**Lipids detected by positive-mode LC-MS in the canine thyroid carcinoma cell line CTAC**

CTAC is a canine thyroid adenocarcinoma cell line held in a veterinary tumour cell line panel. Untreated cells cultured in RPMI with fetal bovine serum were extracted for lipids and analysed by untargeted reversed-phase LC-MS. The work set out to describe lipid composition across canine cancer lines as a basis for finding markers of ferroptosis sensitivity.

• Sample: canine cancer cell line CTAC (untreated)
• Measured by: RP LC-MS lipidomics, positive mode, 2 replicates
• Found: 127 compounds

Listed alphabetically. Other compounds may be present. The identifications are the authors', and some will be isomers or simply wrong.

• CE 16:0
• CE 16:1
• CE 17:1
• CE 18:1
• CE 18:2
• CE 18:3
• CE 20:1
• CE 20:2
• CE 20:3
• CE 20:4
• CE 20:5
• CE 22:1
• CE 22:2
• CE 22:3
• CE 22:4
• CE 22:5
• CE 22:6
• CE 24:1
• CE 24:4
• CE 26:2
• Cer 18:0;O2/16:0
• Cer 18:0;O2/22:0
• Cer 18:0;O2/24:0
• Cer 18:0;O2/24:1
• Cer 18:1;O/24:0
• Cer 18:1;O/24:1
• Cer 18:1;O2/14:0
• Cer 18:1;O2/16:0
• Cer 18:1;O2/18:0
• Cer 18:1;O2/20:0
• Cer 18:1;O2/22:0
• Cer 18:1;O2/22:1
• Cer 18:1;O2/23:0
• Cer 18:1;O2/24:0
• Cer 18:1;O2/24:1
• Cer 18:1;O2/26:0
• Cer 18:1;O2/26:1
• Cer 18:2;O2/16:0
• Cer 18:2;O2/22:0
• Cer 18:2;O2/23:0
• Cer 18:2;O2/24:0
• Coenzyme Q10
• DG 14:0_16:0
• DG 14:0_16:1
• DG 16:0_16:0
• DG 16:0_16:1
• DG 16:0_17:1
• DG 16:0_18:0
• DG 16:0_18:1
• DG 16:0_20:3
• DG 16:0_20:4
• DG 16:0_22:0 | seen in 1 of 2
• DG 16:0_22:1
• DG 16:0_24:0 | seen in 1 of 2
• DG 16:0_24:1
• DG 16:1_18:1
• DG 17:2_18:0
• DG 18:0_18:0
• DG 18:0_18:1
• DG 18:0_20:2
• DG 18:0_20:4
• DG 18:0_22:4
• DG 18:0_22:5
• DG 18:1_18:1
• DG 18:1_18:2
• DG 18:1_19:1
• DG 18:1_20:2
• DG 18:1_20:4
• DG 18:1_22:1
• DG 18:1_22:4
• DG 18:1_22:5
• DG 18:1_22:6
• DG 18:1_24:0
• DG 18:1_24:1 | seen in 1 of 2
• Hex2Cer 18:1;O2/16:0
• Hex2Cer 18:1;O2/22:0
• Hex2Cer 18:1;O2/24:0
• Hex2Cer 18:1;O2/24:1
• Hex3Cer 18:1;O2/24:0
• Hex3Cer 18:1;O2/24:1
• HexCer 18:1;O2/16:0
• HexCer 18:1;O2/22:0
• HexCer 18:1;O2/24:0
• HexCer 18:1;O2/24:0;O
• HexCer 18:1;O2/26:0
• HexCer 18:1;O2/26:1
• SM 32:0;O2
• SM 32:1;O2
• SM 32:2;O2
• SM 33:1;O2
• SM 34:0;O2
• SM 34:1;O2
• SM 34:2;O2
• SM 35:1;O2
• SM 36:0;O2
• SM 36:1;O2
• SM 36:2;O2
• SM 38:0;O2
• SM 38:1;O2
• SM 38:2;O2
• SM 40:0;O2
• SM 40:1;O2
• SM 41:1;O2
• SM 42:1;O2
• SM 42:2;O2
• SM 42:3;O2
• SM 44:1;O2
• SM 44:2;O2
• ST 27:1;O
• ST 27:2;O
• TG 14:0_14:0_16:0 | seen in 1 of 2
• TG 14:0_15:0_16:0 | seen in 1 of 2
• TG 14:0_15:0_18:1 | seen in 1 of 2
• TG 14:0_15:0_18:4 | seen in 1 of 2
• TG 14:0_16:0_16:0
• TG 14:0_16:0_16:1
• TG 14:0_16:0_18:1
• TG 15:0_16:0_16:0 | seen in 1 of 2
• TG 15:0_16:0_18:1
• TG 16:0_16:0_16:0
• TG 16:0_16:0_18:0
• TG 16:0_16:0_18:1
• TG 16:0_17:0_18:0 | seen in 1 of 2
• TG 16:0_18:0_18:0 | seen in 1 of 2
• TG 16:0_18:0_18:1
• TG 16:0_18:0_20:0
• TG 18:0_18:0_18:1

The triacylglycerols detected here carry mostly saturated and monounsaturated chains (14:0, 16:0, 18:0, 18:1), whereas cholesteryl esters and diacylglycerols include polyunsaturated species such as 20:4, 22:5 and 22:6. Sphingomyelins, ceramides and glycosylceramides are well represented. Phospholipid classes such as PC and PE were measured in negative mode and are not included.